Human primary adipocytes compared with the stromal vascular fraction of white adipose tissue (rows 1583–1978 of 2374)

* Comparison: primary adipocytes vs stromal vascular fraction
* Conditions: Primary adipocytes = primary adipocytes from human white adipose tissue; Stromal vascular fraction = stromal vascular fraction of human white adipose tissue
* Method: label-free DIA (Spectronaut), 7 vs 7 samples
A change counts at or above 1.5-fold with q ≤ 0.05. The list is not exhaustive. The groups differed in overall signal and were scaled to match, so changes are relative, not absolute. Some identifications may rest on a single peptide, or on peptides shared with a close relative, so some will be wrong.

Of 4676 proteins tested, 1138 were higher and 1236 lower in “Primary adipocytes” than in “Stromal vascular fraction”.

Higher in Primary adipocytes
gene name,description,fold,same direction in
LETM1,Mitochondrial proton/calcium exchanger protein,1.9×,7/7
RTN4IP1,"NAD(P)H oxidoreductase RTN4IP1, mitochondrial",1.9×,7/7
POLR1C,DNA-directed RNA polymerases I and III subunit RPAC1,1.9×,2/2
KLHDC8B,Kelch domain-containing protein 8B,1.9×,6/6
USP13,Ubiquitin carboxyl-terminal hydrolase 13,1.9×,4/4
NCKIPSD,NCK-interacting protein with SH3 domain,1.9×,7/7
ACSM5,"Acyl-coenzyme A synthetase ACSM5, mitochondrial",1.9×,7/7
YWHAZ,14-3-3 protein zeta/delta,1.9×,7/7
ELOVL5,Very long chain fatty acid elongase 5,1.9×,7/7
L2HGDH,"L-2-hydroxyglutarate dehydrogenase, mitochondrial",1.9×,7/7
PREB,Guanine nucleotide-exchange factor SEC12,1.9×,7/7
P4HB,Protein disulfide-isomerase,1.8×,7/7
PFKFB3,"6-phosphofructo-2-kinase/fructose-2,6-bisphosphatase 3",1.8×,6/6
ACSL3,Fatty acid CoA ligase Acsl3,1.8×,7/7
TSC22D2,TSC22 domain family protein 2,1.8×,7/7
APOOL,MICOS complex subunit MIC27,1.8×,7/7
COX7A2L,"Cytochrome c oxidase subunit 7A2-like, mitochondrial",1.8×,7/7
SH3GLB1,Endophilin-B1,1.8×,7/7
SDR39U1,Epimerase family protein SDR39U1,1.8×,7/7
MTAP,S-methyl-5'-thioadenosine phosphorylase,1.8×,7/7
TPD52L2,Tumor protein D54,1.8×,7/7
PSMB7,Proteasome subunit beta type-7,1.8×,7/7
PBXIP1,Pre-B-cell leukemia transcription factor-interacting protein 1,1.8×,7/7
NOTCH2,Neurogenic locus notch homolog protein 2,1.8×,7/7
COMMD5,COMM domain-containing protein 5,1.8×,6/6
VTI1B,Vesicle transport through interaction with t-SNAREs homolog 1B,1.8×,7/7
LNPEP,Leucyl-cystinyl aminopeptidase,1.8×,7/7
CDKN2C,Cyclin-dependent kinase 4 inhibitor C,1.8×,4/4
RAB20,Ras-related protein Rab-20,1.8×,7/7
OLA1,Obg-like ATPase 1,1.8×,7/7
NDUFA3,NADH dehydrogenase [ubiquinone] 1 alpha subcomplex subunit 3,1.8×,7/7
TARS3,"Threonine--tRNA ligase 2, cytoplasmic",1.8×,7/7
CSDE1,Cold shock domain-containing protein E1,1.8×,7/7
NDUFA13,NADH dehydrogenase [ubiquinone] 1 alpha subcomplex subunit 13,1.8×,6/7
PLCL2,Inactive phospholipase C-like protein 2,1.8×,7/7
SLC25A42,Mitochondrial coenzyme A transporter SLC25A42,1.8×,7/7
PSMD10,26S proteasome non-ATPase regulatory subunit 10,1.8×,7/7
MME,Neprilysin,1.8×,7/7
ERGIC2,Endoplasmic reticulum-Golgi intermediate compartment protein 2,1.8×,5/5
MT-CO3,Cytochrome c oxidase subunit 3,1.8×,7/7
PCCA,"Propionyl-CoA carboxylase alpha chain, mitochondrial",1.8×,7/7
NDUFB4,NADH dehydrogenase [ubiquinone] 1 beta subcomplex subunit 4,1.8×,7/7
ACAT1,"Acetyl-CoA acetyltransferase, mitochondrial",1.8×,7/7
MXRA7,Matrix-remodeling-associated protein 7,1.8×,7/7
FAM107B,Protein FAM107B,1.8×,7/7
HDHD3,Haloacid dehalogenase-like hydrolase domain-containing protein 3,1.8×,7/7
MARK3,MAP/microtubule affinity-regulating kinase 3,1.8×,7/7
EIF5,Eukaryotic translation initiation factor 5,1.8×,7/7
APIP,Methylthioribulose-1-phosphate dehydratase,1.8×,7/7
GNAS,Guanine nucleotide-binding protein G(s) subunit alpha isoforms short,1.8×,7/7
IL6ST,Interleukin-6 receptor subunit beta,1.8×,5/5
TBC1D17,TBC1 domain family member 17,1.8×,7/7
UBE4B,Ubiquitin conjugation factor E4 B,1.8×,6/6
SEC63,Translocation protein SEC63 homolog,1.8×,7/7
MRPL33,Large ribosomal subunit protein bL33m,1.8×,5/7
SMAD3,Mothers against decapentaplegic homolog 3,1.8×,5/5
RPS14,Small ribosomal subunit protein uS11,1.8×,7/7
AKR7A2,Aflatoxin B1 aldehyde reductase member 2,1.8×,7/7
TMEM161A,Transmembrane protein 161A,1.8×,5/5
NDUFAB1,"Acyl carrier protein, mitochondrial",1.8×,7/7
ATP5PB,"ATP synthase peripheral stalk subunit b, mitochondrial",1.8×,7/7
SPTBN1,"Spectrin beta chain, non-erythrocytic 1",1.8×,7/7
SLC27A1,Long-chain fatty acid transport protein 1,1.8×,7/7
CAV1,Caveolin-1,1.8×,7/7
VPS50,Syndetin,1.8×,6/6
UBA5,Ubiquitin-like modifier-activating enzyme 5,1.8×,7/7
AGPAT3,1-acyl-sn-glycerol-3-phosphate acyltransferase gamma,1.8×,7/7
NDUFV2,"NADH dehydrogenase [ubiquinone] flavoprotein 2, mitochondrial",1.8×,7/7
PLXNA4,Plexin-A4,1.8×,7/7
ENSEMBL:ENSBTAP00000031900,taurus) 121 kDa protein,1.8×,7/7
UTRN,Utrophin,1.8×,7/7
ARF3/ARF1,ADP-ribosylation factor 3,1.8×,7/7
TIMM10,Mitochondrial import inner membrane translocase subunit Tim10,1.8×,7/7
PSMD11,26S proteasome non-ATPase regulatory subunit 11,1.8×,7/7
DLG1,Disks large homolog 1,1.8×,7/7
PIN4,Peptidyl-prolyl cis-trans isomerase NIMA-interacting 4,1.8×,7/7
GLIPR2,Golgi-associated plant pathogenesis-related protein 1,1.8×,6/7
EIF1B,Eukaryotic translation initiation factor 1b,1.8×,7/7
GRPEL1,"GrpE protein homolog 1, mitochondrial",1.8×,7/7
DNAJB1,DnaJ homolog subfamily B member 1,1.8×,7/7
PLIN3,Perilipin-3,1.8×,7/7
SCP2,Sterol carrier protein 2,1.8×,7/7
IDH2,"Isocitrate dehydrogenase [NADP], mitochondrial",1.7×,7/7
PTPMT1,Phosphatidylglycerophosphatase and protein-tyrosine phosphatase 1,1.7×,7/7
MRPS7,Small ribosomal subunit protein uS7m,1.7×,6/7
PCCB,"Propionyl-CoA carboxylase beta chain, mitochondrial",1.7×,7/7
VPS13C,Intermembrane lipid transfer protein VPS13C,1.7×,7/7
COX6A1,"Cytochrome c oxidase subunit 6A1, mitochondrial",1.7×,7/7
NNT,"NAD(P) transhydrogenase, mitochondrial",1.7×,7/7
MXRA8,Matrix remodeling-associated protein 8,1.7×,6/6
CALCOCO1,Calcium-binding and coiled-coil domain-containing protein 1,1.7×,7/7
KALRN,Kalirin,1.7×,7/7
ERLIN2,Erlin-2,1.7×,7/7
FDFT1,Squalene synthase,1.7×,6/6
SPECC1L,Cytospin-A,1.7×,7/7
COQ5,"2-methoxy-6-polyprenyl-1,4-benzoquinol methylase, mitochondrial",1.7×,7/7
PWP1,Periodic tryptophan protein 1 homolog,1.7×,4/4
NHLRC2,NHL repeat-containing protein 2,1.7×,7/7
BTN2A1,Butyrophilin subfamily 2 member A1,1.7×,5/5
IPO11,Importin-11,1.7×,7/7
MTARC2,Mitochondrial amidoxime reducing component 2,1.7×,7/7
RRAGC,Ras-related GTP-binding protein C,1.7×,7/7
NTMT1,N-terminal Xaa-Pro-Lys N-methyltransferase 1,1.7×,5/6
SIGMAR1,Sigma non-opioid intracellular receptor 1,1.7×,6/7
FKBP2,Peptidyl-prolyl cis-trans isomerase FKBP2,1.7×,7/7
SLC25A11,Mitochondrial 2-oxoglutarate/malate carrier protein,1.7×,7/7
CNP,"2',3'-cyclic-nucleotide 3'-phosphodiesterase",1.7×,7/7
NME2,Nucleoside diphosphate kinase B,1.7×,7/7
VPS26C,Vacuolar protein sorting-associated protein 26C,1.7×,7/7
ACADVL,"Very long-chain specific acyl-CoA dehydrogenase, mitochondrial",1.7×,7/7
SFXN4,Sideroflexin-4,1.7×,7/7
GCLC,Glutamate--cysteine ligase catalytic subunit,1.7×,7/7
CRK,Adapter molecule crk,1.7×,7/7
PHYH,"Phytanoyl-CoA dioxygenase, peroxisomal",1.7×,7/7
STX12,Syntaxin-12,1.7×,7/7
COQ8A,"Atypical kinase COQ8A, mitochondrial",1.7×,6/7
TMEM50B,Transmembrane protein 50B,1.7×,6/6
RAB4B,Ras-related protein Rab-4B,1.7×,7/7
TATDN3,Deoxyribonuclease TATDN3,1.7×,6/6
SERPINB6,Serpin B6,1.7×,7/7
ITSN1,Intersectin-1,1.7×,7/7
SDHA,"Succinate dehydrogenase [ubiquinone] flavoprotein subunit, mitochondrial",1.7×,7/7
L3HYPDH,Trans-3-hydroxy-L-proline dehydratase,1.7×,6/7
CDC42EP1,Cdc42 effector protein 1,1.7×,6/7
COQ6,"Ubiquinone biosynthesis monooxygenase COQ6, mitochondrial",1.7×,7/7
SNX11,Sorting nexin-11,1.7×,7/7
RAB7A,Ras-related protein Rab-7a,1.7×,7/7
PCYOX1,Prenylcysteine oxidase 1,1.7×,7/7
MTCH1,Mitochondrial carrier homolog 1,1.7×,7/7
APMAP,Adipocyte plasma membrane-associated protein,1.7×,7/7
OPA1,"Dynamin-like GTPase OPA1, mitochondrial",1.7×,7/7
ALDH7A1,Alpha-aminoadipic semialdehyde dehydrogenase,1.7×,7/7
ZBTB16,Zinc finger and BTB domain-containing protein 16,1.7×,7/7
BAG5,BAG family molecular chaperone regulator 5,1.7×,6/7
GTPBP10,GTP-binding protein 10,1.7×,5/5
ADH5,Alcohol dehydrogenase class-3,1.7×,7/7
GSTZ1,"Isoform of O43708, Maleylacetoacetate isomerase",1.7×,6/6
SMIM7,Small integral membrane protein 7,1.7×,7/7
PAIP1,Polyadenylate-binding protein-interacting protein 1,1.7×,7/7
AK5,Adenylate kinase isoenzyme 5,1.7×,7/7
CACNA2D1,Voltage-dependent calcium channel subunit alpha-2/delta-1,1.7×,7/7
GADD45GIP1,Large ribosomal subunit protein mL64,1.7×,4/4
STX18,Syntaxin-18,1.7×,7/7
COX6C,Cytochrome c oxidase subunit 6C,1.7×,7/7
LRRC57,Leucine-rich repeat-containing protein 57,1.7×,7/7
MT-CYB,Cytochrome b,1.7×,7/7
ATP9A,Probable phospholipid-transporting ATPase IIA,1.7×,7/7
PSMD2,26S proteasome non-ATPase regulatory subunit 2,1.7×,7/7
LHPP,Phospholysine phosphohistidine inorganic pyrophosphate phosphatase,1.7×,7/7
STRAP,Serine-threonine kinase receptor-associated protein,1.7×,7/7
SPTAN1,"Isoform of Q13813, Spectrin alpha chain, non-erythrocytic 1",1.7×,7/7
APLP2,Amyloid beta precursor like protein 2,1.7×,7/7
MRPL53,Large ribosomal subunit protein mL53,1.7×,6/7
LAIR1,Leukocyte-associated immunoglobulin-like receptor 1,1.7×,7/7
CAT,Catalase,1.7×,7/7
MPV17,Mitochondrial inner membrane protein Mpv17,1.7×,7/7
NDUFB9,NADH dehydrogenase [ubiquinone] 1 beta subcomplex subunit 9,1.7×,5/6
ATP2A2,Sarcoplasmic/endoplasmic reticulum calcium ATPase 2,1.7×,7/7
NUDT9,"ADP-ribose pyrophosphatase, mitochondrial",1.7×,7/7
ENO1,Alpha-enolase,1.7×,7/7
CLCC1,Chloride channel CLIC-like protein 1,1.7×,7/7
VWA8,von Willebrand factor A domain-containing protein 8,1.7×,6/7
SCCPDH,Saccharopine dehydrogenase-like oxidoreductase,1.7×,7/7
AKT1S1,Proline-rich AKT1 substrate 1,1.7×,7/7
NUDT5,ADP-sugar pyrophosphatase,1.7×,7/7
VTA1,Vacuolar protein sorting-associated protein VTA1 homolog,1.7×,7/7
TK2,"Thymidine kinase 2, mitochondrial",1.7×,7/7
CD99,CD99 antigen,1.7×,7/7
APBB2,Amyloid beta precursor protein binding family B member 2,1.7×,7/7
KPNA1,Importin subunit alpha-5,1.7×,7/7
PPM1A,Protein phosphatase 1A,1.7×,7/7
VAC14,Protein VAC14 homolog,1.7×,7/7
YIF1B,Protein YIF1B,1.7×,6/7
SYNGAP1,Ras/Rap GTPase-activating protein SynGAP,1.7×,7/7
SMIM11,Small integral membrane protein 11,1.6×,7/7
ATP2B4,Plasma membrane calcium-transporting ATPase 4,1.6×,7/7
CARS1,"Cysteine--tRNA ligase, cytoplasmic",1.6×,7/7
VPS25,Vacuolar protein-sorting-associated protein 25,1.6×,7/7
MAPK9,Mitogen-activated protein kinase 9,1.6×,7/7
GART,Trifunctional purine biosynthetic protein adenosine-3,1.6×,7/7
IVD,"Isovaleryl-CoA dehydrogenase, mitochondrial",1.6×,7/7
UBE2K,Ubiquitin-conjugating enzyme E2 K,1.6×,7/7
DCP1A,mRNA-decapping enzyme 1A,1.6×,6/6
DERL1,Derlin-1,1.6×,5/7
GGPS1,Geranylgeranyl pyrophosphate synthase,1.6×,7/7
SEPTIN2,Septin-2,1.6×,7/7
MINDY1,Ubiquitin carboxyl-terminal hydrolase MINDY-1,1.6×,7/7
COQ9,"Ubiquinone biosynthesis protein COQ9, mitochondrial",1.6×,7/7
PGAM1,Phosphoglycerate mutase 1,1.6×,7/7
HSD17B12,Very-long-chain 3-oxoacyl-CoA reductase,1.6×,7/7
C11orf54,Ester hydrolase C11orf54,1.6×,7/7
RAP1GDS1,Rap1 GTPase-GDP dissociation stimulator 1,1.6×,7/7
MTPN,Myotrophin,1.6×,7/7
NNMT,Nicotinamide N-methyltransferase,1.6×,6/7
SLC3A2,Amino acid transporter heavy chain SLC3A2,1.6×,7/7
NPR1,Atrial natriuretic peptide receptor 1,1.6×,7/7
NDRG2,Protein NDRG2,1.6×,7/7
ORMDL3,ORM1-like protein 3,1.6×,7/7

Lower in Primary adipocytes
gene,description,fold,same direction in
IFIT1,Antiviral innate immune response effector IFIT1,2.3×,7/7
CNOT10,CCR4-NOT transcription complex subunit 10,2.3×,4/4
ACTR3B,Actin-related protein 3B,2.3×,6/6
ARSD,Arylsulfatase D,2.3×,4/4
WDR81,WD repeat-containing protein 81,2.3×,7/7
SRSF9,Serine/arginine-rich splicing factor 9,2.3×,5/6
WDR44,WD repeat-containing protein 44,2.2×,7/7
TIAL1,Nucleolysin TIAR,2.2×,7/7
RETREG2,Reticulophagy regulator 2,2.2×,6/6
TMEM30A,Cell cycle control protein 50A,2.2×,6/6
PAPSS2,Bifunctional 3'-phosphoadenosine 5'-phosphosulfate synthase 2,2.2×,6/6
PTK2,Focal adhesion kinase 1,2.2×,7/7
NUP62,Nuclear pore glycoprotein p62,2.2×,7/7
MOSPD2,Motile sperm domain-containing protein 2,2.2×,7/7
SNRPC,U1 small nuclear ribonucleoprotein C,2.2×,7/7
SF3B6,Splicing factor 3B subunit 6,2.2×,4/4
RRP12,RRP12-like protein,2.2×,7/7
NAGLU,Alpha-N-acetylglucosaminidase,2.2×,4/4
HNRNPR,Heterogeneous nuclear ribonucleoprotein R,2.2×,7/7
PLS3,Plastin-3,2.2×,7/7
SLC4A1AP,Kanadaptin,2.2×,6/6
GLS,"Glutaminase kidney isoform, mitochondrial",2.2×,7/7
NUCB2,Nucleobindin-2,2.2×,7/7
TPR,Nucleoprotein TPR,2.2×,7/7
RALGAPB,Ral GTPase-activating protein subunit beta,2.2×,7/7
PLBD2,Putative phospholipase B-like 2,2.2×,7/7
POLR2I,DNA-directed RNA polymerase II subunit RPB9,2.2×,6/6
RBBP7,Histone-binding protein RBBP7,2.2×,7/7
DMAC2,Distal membrane-arm assembly complex protein 2,2.2×,2/2
RNF123,E3 ubiquitin-protein ligase RNF123,2.2×,6/7
MAP1S,Microtubule-associated protein 1S,2.2×,7/7
POLR2H,"DNA-directed RNA polymerases I, II, and III subunit RPABC3",2.2×,7/7
LAMP1,Lysosome-associated membrane glycoprotein 1,2.2×,7/7
DTD2,D-aminoacyl-tRNA deacylase 2,2.2×,7/7
TUT7,Terminal uridylyltransferase 7,2.2×,7/7
KRAS,GTPase KRas,2.2×,7/7
C4BPA,C4b-binding protein alpha chain,2.2×,3/3
CYBRD1,Plasma membrane ascorbate-dependent reductase CYBRD1,2.2×,7/7
WDFY1,WD repeat and FYVE domain-containing protein 1,2.2×,7/7
TMEM65,Transmembrane protein 65,2.2×,4/4
RPS6KA3,Ribosomal protein S6 kinase alpha-3,2.2×,7/7
ARHGAP17,Rho GTPase-activating protein 17,2.2×,7/7
MOB1B,MOB kinase activator 1B,2.2×,7/7
RPF2,Ribosome production factor 2 homolog,2.2×,5/5
PLRG1,Pleiotropic regulator 1,2.2×,2/2
GOLIM4,Golgi integral membrane protein 4,2.2×,4/4
XPC,DNA repair protein complementing XP-C cells,2.2×,4/4
CLIC1,Chloride intracellular channel protein 1,2.2×,7/7
SNRPD2,Small nuclear ribonucleoprotein Sm D2,2.2×,7/7
ACTR2,Actin-related protein 2,2.2×,7/7
GTF3C3,General transcription factor 3C polypeptide 3,2.2×,6/6
ACTN4,Alpha-actinin-4,2.2×,7/7
AIF1L,Allograft inflammatory factor 1-like,2.2×,3/3
HIP1,Huntingtin-interacting protein 1,2.2×,7/7
PRKAR1A,cAMP-dependent protein kinase type I-alpha regulatory subunit,2.2×,7/7
CD14,Monocyte differentiation antigen CD14,2.2×,7/7
ME2,"NAD-dependent malic enzyme, mitochondrial",2.2×,7/7
TBK1,Serine/threonine-protein kinase TBK1,2.2×,6/6
LRCH3,DISP complex protein LRCH3,2.2×,7/7
SEC23B,Protein transport protein Sec23B,2.2×,2/2
STARD3,"Isoform of Q14849, MENTAL domain-containing protein",2.2×,3/3
ANAPC7,Anaphase-promoting complex subunit 7,2.2×,2/2
ACP1,Low molecular weight phosphotyrosine protein phosphatase,2.2×,7/7
QRICH1,Transcriptional regulator QRICH1,2.2×,5/5
APEX1,DNA repair nuclease/redox regulator APEX1,2.1×,7/7
SEPHS2,"Selenide, water dikinase 2",2.1×,5/5
HNRNPAB,Heterogeneous nuclear ribonucleoprotein A/B,2.1×,7/7
FLNA,Filamin-A,2.1×,7/7
CFDP1,Craniofacial development protein 1,2.1×,4/4
ZC3HC1,Zinc finger C3HC-type protein 1,2.1×,6/6
HNRNPK,Heterogeneous nuclear ribonucleoprotein K,2.1×,7/7
HSPA13,Heat shock 70 kDa protein 13,2.1×,7/7
PEX1,Peroxisomal ATPase PEX1,2.1×,7/7
CRYL1,Lambda-crystallin homolog,2.1×,7/7
PHF5A,PHD finger-like domain-containing protein 5A,2.1×,5/5
EBNA1BP2,Probable rRNA-processing protein EBP2,2.1×,2/2
SF3B2,Splicing factor 3B subunit 2,2.1×,7/7
FKBP11,Peptidyl-prolyl cis-trans isomerase FKBP11,2.1×,2/2
CSTF1,Cleavage stimulation factor subunit 1,2.1×,7/7
ARPC2,Actin-related protein 2/3 complex subunit 2,2.1×,7/7
CARMIL1,F-actin-uncapping protein LRRC16A,2.1×,2/2
CERS2,Ceramide synthase 2,2.1×,4/4
LAGE3,EKC/KEOPS complex subunit LAGE3,2.1×,4/4
RCN3,Reticulocalbin-3,2.1×,7/7
PLCB3,"1-phosphatidylinositol 4,5-bisphosphate phosphodiesterase beta-3",2.1×,7/7
GMPS,GMP synthase [glutamine-hydrolyzing],2.1×,7/7
PDLIM1,PDZ and LIM domain protein 1,2.1×,7/7
SRI,Sorcin,2.1×,7/7
NFIX,Nuclear factor 1 X-type,2.1×,7/7
APEH,Acylamino-acid-releasing enzyme,2.1×,7/7
CTSB,Cathepsin B,2.1×,7/7
STOM,Stomatin,2.1×,7/7
S100A4,Protein S100-A4,2.1×,6/7
TRMT1,tRNA (guanine(26)-N(2))-dimethyltransferase,2.1×,2/2
FKBP15,FK506-binding protein 15,2.1×,7/7
TBCB,Tubulin-folding cofactor B,2.1×,7/7
SPTLC1,Serine palmitoyltransferase 1,2.1×,7/7
CHKB,Choline/ethanolamine kinase,2.1×,7/7
WBP11,WW domain-binding protein 11,2.1×,2/2
MATR3,Matrin-3,2.1×,7/7
EML4,Echinoderm microtubule-associated protein-like 4,2.1×,7/7
SNRNP40,U5 small nuclear ribonucleoprotein 40 kDa protein,2.1×,4/5
XPO7,Exportin-7,2.1×,7/7
TNS2,Tensin-2,2.1×,7/7
ATXN2L,Ataxin-2-like protein,2.1×,7/7
KBTBD11,Kelch repeat and BTB domain-containing protein 11,2.1×,5/5
BCAM,Basal cell adhesion molecule,2.1×,7/7
FKBP4,Peptidyl-prolyl cis-trans isomerase FKBP4,2.1×,6/6
IFNGR1,Interferon gamma receptor 1,2.1×,5/5
SRRM2,Serine/arginine repetitive matrix protein 2,2.1×,7/7
DNASE2,Deoxyribonuclease-2-alpha,2.1×,7/7
GMDS,"GDP-mannose 4,6 dehydratase",2.1×,7/7
PDIA6,Protein disulfide-isomerase A6,2.1×,7/7
IQGAP1,Ras GTPase-activating-like protein IQGAP1,2.1×,7/7
TP53I3,Quinone oxidoreductase PIG3,2.1×,5/5
BLOC1S3,Biogenesis of lysosome-related organelles complex 1 subunit 3,2×,4/4
RPL34,Large ribosomal subunit protein eL34,2×,7/7
LAMP2,Lysosome-associated membrane glycoprotein 2,2×,7/7
TMBIM6,Bax inhibitor 1,2×,7/7
CENPB,Major centromere autoantigen B,2×,6/6
PPP2R5E,Serine/threonine-protein phosphatase 2A 56 kDa regulatory subunit epsilon isoform,2×,7/7
C1QBP,"Complement component 1 Q subcomponent-binding protein, mitochondrial",2×,7/7
FAM20B,Glycosaminoglycan xylosylkinase,2×,4/4
APTX,Aprataxin,2×,6/6
ERH,Enhancer of rudimentary homolog,2×,7/7
FUT11,GDP-fucose protein O-fucosyltransferase 4,2×,7/7
PRPF4,U4/U6 small nuclear ribonucleoprotein Prp4,2×,2/2
THRAP3,Thyroid hormone receptor-associated protein 3,2×,7/7
AP2B1,AP-2 complex subunit beta,2×,7/7
CAMK2D,Calcium/calmodulin-dependent protein kinase type II subunit delta,2×,7/7
GTPBP1,GTP-binding protein 1,2×,7/7
NUDT1,Oxidized purine nucleoside triphosphate hydrolase,2×,5/5
ALDH16A1,Aldehyde dehydrogenase family 16 member A1,2×,7/7
TAF15,TATA-binding protein-associated factor 2N,2×,7/7
RPS6KB2,Ribosomal protein S6 kinase beta-2,2×,2/2
PLSCR4,Phospholipid scramblase 4,2×,6/6
FMR1,Fragile X messenger ribonucleoprotein 1,2×,5/5
NSF,Vesicle-fusing ATPase,2×,7/7
CD82,CD82 antigen,2×,6/6
TYMP,Thymidine phosphorylase,2×,6/7
ZC3H7A,Zinc finger CCCH domain-containing protein 7A,2×,6/6
ARHGEF7,"Isoform of Q14155, Rho guanine nucleotide exchange factor 7",2×,7/7
TRAM1,Translocating chain-associated membrane protein 1,2×,7/7
TPCN1,Two pore channel protein 1,2×,7/7
MFSD10,Major facilitator superfamily domain-containing protein 10,2×,7/7
PSMF1,Proteasome inhibitor PI31 subunit,2×,7/7
GNAZ,Guanine nucleotide-binding protein G(z) subunit alpha,2×,3/3
RPL37A,Large ribosomal subunit protein eL43,2×,7/7
RCC2,Protein RCC2,2×,5/5
RSL1D1,Ribosomal L1 domain-containing protein 1,2×,7/7
NONO,Non-POU domain-containing octamer-binding protein,2×,7/7
NSUN2,RNA cytosine C(5)-methyltransferase NSUN2,2×,5/5
GALK1,Galactokinase,2×,7/7
ZFYVE16,Zinc finger FYVE domain-containing protein 16,2×,7/7
FLOT2,Flotillin-2,2×,7/7
GSR,"Glutathione reductase, mitochondrial",2×,7/7
SLTM,SAFB-like transcription modulator,2×,7/7
ECE1,Endothelin-converting enzyme 1,2×,7/7
RBM4,RNA-binding protein 4,2×,7/7
GSK3A,Glycogen synthase kinase-3 alpha,2×,3/3
TICAM2/TMED7,TIR domain-containing adapter molecule 2,2×,6/6
IGKC,Immunoglobulin kappa constant,2×,4/4
FDPS,Farnesyl pyrophosphate synthase,2×,7/7
COL4A1,Collagen alpha-1(IV) chain,2×,7/7
EIF3K,Eukaryotic translation initiation factor 3 subunit K,2×,7/7
CTSA,Lysosomal protective protein,2×,7/7
URB1,Nucleolar pre-ribosomal-associated protein 1,2×,4/4
FTO,Alpha-ketoglutarate-dependent dioxygenase FTO,2×,6/6
PPP3CA,Protein phosphatase 3 catalytic subunit alpha,1.9×,7/7
IGKV3D-11/IGKV3-11,Immunoglobulin kappa variable 3D-11,1.9×,6/6
TCEA1,Transcription elongation factor A protein 1,1.9×,6/6
CDC5L,Cell division cycle 5-like protein,1.9×,7/7
SLC27A3,Long-chain fatty acid transport protein 3,1.9×,7/7
SYNE3,Nesprin-3,1.9×,7/7
ATP6V0D1,V-type proton ATPase subunit d 1,1.9×,7/7
H3C1,Histone H3.1,1.9×,4/4
MAP2K3,Dual specificity mitogen-activated protein kinase kinase 3,1.9×,7/7
RENBP,N-acylglucosamine 2-epimerase,1.9×,5/5
DOCK6,Dedicator of cytokinesis protein 6,1.9×,6/6
SRSF6,Serine/arginine-rich splicing factor 6,1.9×,7/7
ROCK1,Rho-associated protein kinase 1,1.9×,7/7
NUP214,Nuclear pore complex protein Nup214,1.9×,7/7
JUP,Junction plakoglobin,1.9×,6/6
CAPN1,Calpain-1 catalytic subunit,1.9×,7/7
TOP1MT,"DNA topoisomerase I, mitochondrial",1.9×,3/3
NANS,N-acetylneuraminate-9-phosphate synthase,1.9×,7/7
POLR2C,DNA-directed RNA polymerase II subunit RPB3,1.9×,7/7
RPL23,Large ribosomal subunit protein uL14,1.9×,7/7
NUP93,Nuclear pore complex protein Nup93,1.9×,7/7
ATP1B3,Sodium/potassium-transporting ATPase subunit beta-3,1.9×,7/7
ORM1,Alpha-1-acid glycoprotein 1,1.9×,6/7
AIP,AH receptor-interacting protein,1.9×,7/7
PKN1,Serine/threonine-protein kinase N1,1.9×,4/5
RRP9,U3 small nucleolar RNA-interacting protein 2,1.9×,6/6
WDR91,WD repeat-containing protein 91,1.9×,7/7
TARS2,"Threonine--tRNA ligase, mitochondrial",1.9×,6/6
RPS3,Small ribosomal subunit protein uS3,1.9×,7/7
NUMB,Protein numb homolog,1.9×,7/7